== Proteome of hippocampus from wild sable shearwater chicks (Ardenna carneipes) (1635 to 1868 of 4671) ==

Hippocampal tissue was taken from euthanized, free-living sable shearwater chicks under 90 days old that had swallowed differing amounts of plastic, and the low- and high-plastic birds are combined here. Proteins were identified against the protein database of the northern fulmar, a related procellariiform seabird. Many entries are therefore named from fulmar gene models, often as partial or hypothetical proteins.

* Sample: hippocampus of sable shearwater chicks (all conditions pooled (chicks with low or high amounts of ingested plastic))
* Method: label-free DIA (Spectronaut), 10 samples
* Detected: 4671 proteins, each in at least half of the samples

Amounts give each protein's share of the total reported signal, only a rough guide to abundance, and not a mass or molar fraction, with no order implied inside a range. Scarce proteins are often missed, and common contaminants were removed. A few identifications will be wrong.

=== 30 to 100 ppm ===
* KFV88904.1 – Endophilin-B1, partial
* KFV89174.1 – Acidic leucine-rich nuclear phosphoprotein 32 family member E, partial
* KFV89260.1 – Ufm1-specific protease 2
* KFV89285.1 – N-alpha-acetyltransferase 25, NatB auxiliary subunit, partial
* KFV89286.1 – T-cell immunomodulatory protein, partial
* KFV89331.1 – Mitogen-activated protein kinase 10, partial
* KFV89361.1 – hypothetical protein N327_03021, partial
* KFV89560.1 – Ubiquitin-like modifier-activating enzyme 6, partial
* KFV89593.1 – 60S acidic ribosomal protein P2
* KFV89756.1 – Trafficking protein particle complex subunit 6B, partial
* KFV89774.1 – hypothetical protein N327_08034, partial
* KFV89783.1 – Cathepsin Z, partial
* KFV89964.1 – hypothetical protein N327_13399, partial
* KFV90056.1 – Peptidyl-prolyl cis-trans isomerase FKBP1B, partial
* KFV90402.1 – Sorbitol dehydrogenase, partial
* KFV91010.1 – putative carboxypeptidase PM20D1, partial
* KFV91020.1 – Proteasome subunit beta type-2, partial
* KFV91977.1 – CD166 antigen, partial
* KFV92080.1 – Homer protein 1, partial
* KFV92160.1 – Omega-amidase NIT2, partial
* KFV92510.1 – hypothetical protein N327_13390, partial
* KFV92991.1 – Ketosamine-3-kinase, partial
* KFV92992.1 – Fructosamine-3-kinase
* KFV93367.1 – Nuclear ubiquitous casein and cyclin-dependent kinase substrate 1, partial
* KFV93372.1 – Gastrotropin, partial
* KFV93757.1 – Tropomyosin alpha-1 chain, partial
* KFV93987.1 – Selenoprotein T, partial
* KFV94447.1 – hypothetical protein N327_03875, partial
* KFV94681.1 – Tetratricopeptide repeat protein 39C, partial
* KFV94764.1 – Carbonyl reductase family member 4, partial
* KFV95302.1 – Rho-related GTP-binding protein RhoG
* KFV95616.1 – Palmitoyl-protein thioesterase 1, partial
* KFV95730.1 – BRI3-binding protein, partial
* KFV95770.1 – hypothetical protein N327_12157, partial
* KFV95864.1 – Splicing factor 3B subunit 1, partial
* KFV96690.1 – Gamma-aminobutyric acid receptor subunit beta-4, partial
* KFV96726.1 – Rab proteins geranylgeranyltransferase component A 2, partial
* KFV96849.1 – Ras-related protein Rab-39B, partial
* KFV97013.1 – Protein SON, partial
* KFV97221.1 – hypothetical protein N327_03516, partial
* KFV97233.1 – Rap1 GTPase-GDP dissociation stimulator 1, partial
* KFV97434.1 – hypothetical protein N327_08665, partial
* KFV97491.1 – Agrin, partial
* KFV97647.1 – Guanylate kinase
* KFV97671.1 – Katanin p60 ATPase-containing subunit A-like 1, partial
* KFV97917.1 – Cystatin, partial
* KFV97990.1 – Rho GTPase-activating protein 39, partial
* KFV97992.1 – Secretory carrier-associated membrane protein 4, partial
* KFV98026.1 – hypothetical protein N327_02756
* KFV98316.1 – Calsyntenin-1, partial
* KFV98378.1 – hypothetical protein N327_13310, partial
* KFV98418.1 – Tubulin-specific chaperone D, partial
* KFV98611.1 – Monoacylglycerol lipase ABHD6, partial
* KFV98621.1 – Programmed cell death 6-interacting protein, partial
* KFV98656.1 – Cullin-1, partial
* KFV98954.1 – 60S ribosomal protein L37a, partial
* KFV99076.1 – Glutamate carboxypeptidase 2, partial
* KFV99085.1 – Dual specificity mitogen-activated protein kinase kinase 4, partial
* KFV99179.1 – PiggyBac transposable element-derived protein 5, partial
* KFV99289.1 – Phosphoglycolate phosphatase, partial
* KFV99386.1 – hypothetical protein N327_07395, partial
* KFV99620.1 – Nuclear pore complex protein Nup205, partial
* KFV99630.1 – Glycerophosphocholine phosphodiesterase GPCPD1, partial
* KFV99658.1 – Zinc finger protein 207, partial
* KFV99837.1 – Interactor protein for cytohesin exchange factors 1, partial
* KFW00288.1 – Gamma-soluble NSF attachment protein, partial
* KFW00758.1 – MAP7 domain-containing protein 2, partial
* KFW00849.1 – Cytoplasmic polyadenylation element-binding protein 3, partial
* KFW00967.1 – Caytaxin, partial
* KFW01199.1 – Endophilin-A3, partial
* KFW01481.1 – Homer protein 2, partial
* KFW01501.1 – Nicalin, partial
* KFW01784.1 – Sialic acid synthase, partial
* KFW01807.1 – 26S proteasome non-ATPase regulatory subunit 2, partial
* KFW02085.1 – PDZ and LIM domain protein 5, partial
* KFW02134.1 – WD repeat domain phosphoinositide-interacting protein 2, partial
* KFW02285.1 – U1 small nuclear ribonucleoprotein 70 kDa, partial
* KFW02335.1 – Neuroligin-3, partial
* KFW02386.1 – hypothetical protein N327_07229
* KFW02473.1 – SID1 transmembrane family member 1, partial
* KFW02921.1 – Bifunctional 3'-phosphoadenosine 5'-phosphosulfate synthase 1, partial
* KFW03023.1 – Potassium voltage-gated channel subfamily A member 1
* KFW03080.1 – Signal transducer and activator of transcription 3
* KFW03194.1 – Aminoacyl tRNA synthase complex-interacting multifunctional protein 2, partial
* KFW03211.1 – Protein SMG8, partial
* KFW03642.1 – Rap guanine nucleotide exchange factor 4, partial
* KFW03660.1 – Serine/arginine-rich splicing factor 10, partial
* KFW04002.1 – Coiled-coil domain-containing protein 43, partial
* KFW04091.1 – SLIT and NTRK-like 2, partial
* KFW04134.1 – Dedicator of cytokinesis protein 11, partial
* KFW04461.1 – SLIT-ROBO Rho GTPase-activating protein 1, partial
* KFW04783.1 – Serine/threonine-protein kinase OSR1, partial
* KFW05170.1 – Gamma-aminobutyric acid receptor subunit gamma-2, partial
* KFW05283.1 – Brefeldin A-inhibited guanine nucleotide-exchange protein 2, partial
* KFW05284.1 – ATP-binding cassette sub-family D member 2, partial
* KFW05667.1 – Kynurenine--oxoglutarate transaminase 3
* KFW05733.1 – hypothetical protein N327_00901, partial
* KFW05869.1 – Endothelial differentiation-related factor 1, partial
* KFW06203.1 – hypothetical protein N327_02990, partial
* KFW06206.1 – Connector enhancer of kinase suppressor of ras 2, partial
* KFW06565.1 – Carnitine O-palmitoyltransferase 1, liver isoform, partial
* KFW06900.1 – DmX-like 1, partial
* KFW07127.1 – NEDD8-activating enzyme E1 regulatory subunit, partial
* KFW07224.1 – Signal peptidase complex subunit 2, partial
* KFW07395.1 – VPS10 domain-containing receptor SorCS2, partial
* KFW07463.1 – Xanthine dehydrogenase/oxidase
* KFW07711.1 – Secretogranin-2
* KFW07957.1 – Transcription elongation factor A protein 2, partial
* KFW07966.1 – Delta-aminolevulinic acid dehydratase, partial
* KFW08038.1 – Late secretory pathway protein AVL9, partial
* KFW08041.1 – putative gluconokinase, partial
* KFW08336.1 – Sorting nexin-27, partial
* KFW08391.1 – Histone H5, partial
* KFW08431.1 – Sodium channel subunit beta-2
* KFW08500.1 – Phenylalanine--tRNA ligase beta subunit, partial
* KFW08742.1 – Signal recognition particle subunit SRP68, partial
* KFW10087.1 – Lysophosphatidylcholine acyltransferase 1, partial
* KFW10537.1 – Nidogen-1, partial
* KFW10607.1 – Pyrroline-5-carboxylate reductase 3, partial
* KFW10616.1 – Sec1 family domain-containing protein 1, partial
* KFW10902.1 – Syntaxin-binding protein 6, partial
* KFW10957.1 – E3 UFM1-protein ligase 1, partial
* KFW11140.1 – Retinol dehydrogenase 14, partial
* KFW11380.1 – Serine/threonine-protein kinase PAK 6
* KFW11453.1 – Cadherin-11, partial
* KFW11467.1 – Vacuolar protein sorting-associated protein 53, partial
* KFW11534.1 – Contactin-2, partial
* KFW11621.1 – A-kinase anchor protein 5
* KFW11650.1 – Aspartyl aminopeptidase, partial
* KFW11707.1 – Protein phosphatase 1A, partial
* KFW11853.1 – Multivesicular body subunit 12B, partial
* KFW11859.1 – Very-long-chain (3R)-3-hydroxyacyl-
* KFW11871.1 – Sodium/hydrogen exchanger 6, partial
* KFW12079.1 – hypothetical protein N327_10664, partial
* KFW12232.1 – STE20-like serine/threonine-protein kinase, partial
* KFW12459.1 – Glutamate--cysteine ligase regulatory subunit, partial
* XP_009570563.1 – dnaJ homolog subfamily B member 1-like, partial
* XP_009570565.1 – LOW QUALITY PROTEIN: synaptotagmin-12, partial
* XP_009570848.1 – plexin-D1-like, partial
* XP_009571013.1 – LOW QUALITY PROTEIN: neuromodulin, partial
* XP_009571132.1 – putative adenosylhomocysteinase 3, partial
* XP_009571152.1 – NAD kinase 2, mitochondrial isoform X1
* XP_009571546.1 – protein SCAI, partial
* XP_009571573.1 – E3 ubiquitin-protein ligase TRIM9, partial
* XP_009572009.1 – fibrinogen alpha chain
* XP_009572103.1 – probable ATP-dependent RNA helicase YTHDC2, partial
* XP_009572200.1 – FERM domain-containing protein 4A
* XP_009572426.1 – calmodulin-regulated spectrin-associated protein 1
* XP_009572464.1 – ubiquitin-conjugating enzyme E2 K
* XP_009572537.1 – ras-related protein Rab-10-like, partial
* XP_009573009.1 – LETM1 and EF-hand domain-containing protein 1, mitochondrial-like
* XP_009573084.1 – 2,4-dienoyl-CoA reductase, mitochondrial-like, partial
* XP_009573548.1 – LOW QUALITY PROTEIN: MMS19 nucleotide excision repair protein homolog
* XP_009573882.1 – uncharacterized protein KIAA1211 homolog
* XP_009574069.1 – V-type proton ATPase 16 kDa proteolipid subunit
* XP_009574284.1 – solute carrier family 25 member 51-like, partial
* XP_009574325.1 – LOW QUALITY PROTEIN: sodium/calcium exchanger 1-like, partial
* XP_009574568.1 – disks large-associated protein 4
* XP_009574758.1 – tetratricopeptide repeat protein 7B, partial
* XP_009574809.1 – neuroligin-4, X-linked-like, partial
* XP_009575250.1 – LOW QUALITY PROTEIN: serine/threonine-protein kinase WNK2-like, partial
* XP_009575453.1 – electroneutral sodium bicarbonate exchanger 1-like
* XP_009576107.1 – alpha-2-macroglobulin-like, partial
* XP_009576231.1 – charged multivesicular body protein 2a, partial
* XP_009576450.1 – ELKS/Rab6-interacting/CAST family member 1-like
* XP_009576506.1 – gamma-aminobutyric acid type B receptor subunit 2-like, partial
* XP_009576530.1 – solute carrier family 15 member 2
* XP_009576596.1 – sodium- and chloride-dependent GABA transporter 3, partial
* XP_009576745.1 – LOW QUALITY PROTEIN: centrosomal protein of 170 kDa protein B, partial
* XP_009576774.1 – SUMO-activating enzyme subunit 1, partial
* XP_009576813.1 – long-chain specific acyl-CoA dehydrogenase, mitochondrial, partial
* XP_009576815.1 – reticulon-1-like, partial
* XP_009576875.1 – LOW QUALITY PROTEIN: BAG family molecular chaperone regulator 5
* XP_009577154.1 – guanine deaminase-like, partial
* XP_009577187.1 – sorting nexin-6, partial
* XP_009577215.1 – dnaJ homolog subfamily C member 7
* XP_009577656.1 – signal-induced proliferation-associated 1-like protein 1
* XP_009577711.1 – catenin delta-2-like, partial
* XP_009577894.1 – phosphatase and actin regulator 1 isoform X2
* XP_009577922.1 – syntaxin-binding protein 5-like, partial
* XP_009577966.1 – inositol-trisphosphate 3-kinase A, partial
* XP_009577985.1 – clustered mitochondria protein homolog
* XP_009578070.1 – LOW QUALITY PROTEIN: translation initiation factor eIF-2B subunit delta, partial
* XP_009578287.1 – LOW QUALITY PROTEIN: exportin-7-like, partial
* XP_009578315.1 – enoyl-CoA hydratase domain-containing protein 2, mitochondrial
* XP_009578647.1 – phosphatidylinositol 4,5-bisphosphate 5-phosphatase A
* XP_009578723.1 – vasoactive intestinal polypeptide receptor 2-like, partial
* XP_009578751.1 – LOW QUALITY PROTEIN: ATP-dependent RNA helicase DDX19B-like
* XP_009578926.1 – protein phosphatase 1 regulatory subunit 7
* XP_009579036.1 – tubulin alpha-1C chain-like, partial
* XP_009579079.1 – active breakpoint cluster region-related protein-like, partial
* XP_009579189.1 – neurexin-3-like, partial
* XP_009579239.1 – ERI1 exoribonuclease 3, partial
* XP_009579680.1 – BDNF/NT-3 growth factors receptor, partial
* XP_009579722.1 – calcium/calmodulin-dependent protein kinase type 1D-like
* XP_009579867.1 – serine/threonine-protein kinase DCLK2-like, partial
* XP_009579942.1 – annexin A4
* XP_009580265.1 – carboxypeptidase E, partial
* XP_009580289.1 – cancer-related nucleoside-triphosphatase, partial
* XP_009580319.1 – LOW QUALITY PROTEIN: C-1-tetrahydrofolate synthase, cytoplasmic-like
* XP_009580681.1 – dnaJ homolog subfamily A member 1
* XP_009580977.1 – gamma-aminobutyric acid receptor subunit gamma-4, partial
* XP_009581512.1 – SEC23-interacting protein, partial
* XP_009581987.1 – acyl-coenzyme A thioesterase 12, partial
* XP_009582240.1 – acyl-CoA-binding domain-containing protein 7 isoform X1
* XP_009582289.1 – tight junction protein ZO-1 isoform X3
* XP_009582426.1 – ena/VASP-like protein, partial
* XP_009582441.1 – brain-specific angiogenesis inhibitor 3-like, partial
* XP_009582584.1 – kinesin-like protein KIF1A, partial
* XP_009582659.1 – ras-specific guanine nucleotide-releasing factor 2, partial
* XP_009582677.1 – SUMO-conjugating enzyme UBC9
* XP_009582757.1 – serine/threonine-protein kinase B-raf isoform X2
* XP_009583533.1 – Na(+)/H(+) exchange regulatory cofactor NHE-RF2-like, partial
* XP_009583554.1 – guanylate cyclase soluble subunit beta-1, partial
* XP_009583658.1 – LOW QUALITY PROTEIN: acetyl-CoA carboxylase 1, partial
* XP_009583659.1 – medium-chain specific acyl-CoA dehydrogenase, mitochondrial, partial
* XP_009583792.1 – ubiquitin-like modifier-activating enzyme 6, partial
* XP_009583880.1 – LOW QUALITY PROTEIN: rho guanine nucleotide exchange factor 10-like protein, partial
* XP_009584006.1 – dedicator of cytokinesis protein 9-like
* XP_009584290.1 – gamma-aminobutyric acid type B receptor subunit 1-like, partial
* XP_009584381.1 – protein piccolo-like, partial
* XP_009584875.1 – charged multivesicular body protein 4b, partial
* XP_009585260.1 – plexin-C1
* XP_009585264.1 – serine/threonine-protein kinase MRCK alpha
* XP_009585479.1 – triple functional domain protein
* XP_009585525.1 – guanylate cyclase soluble subunit alpha-2, partial
* XP_009585637.1 – ERC protein 2-like, partial
* XP_009585697.1 – metabotropic glutamate receptor 5 isoform X1
* XP_009585740.1 – UPF0606 protein KIAA1549 homolog
* XP_009586066.1 – serine/threonine-protein kinase MARK2-like, partial
* XP_009586198.1 – C-Jun-amino-terminal kinase-interacting protein 4 isoform X1
* XP_009586351.1 – la-related protein 1B, partial
* XP_009586463.1 – rho-associated protein kinase 2
* XP_009586512.1 – LOW QUALITY PROTEIN: neurofilament heavy polypeptide-like, partial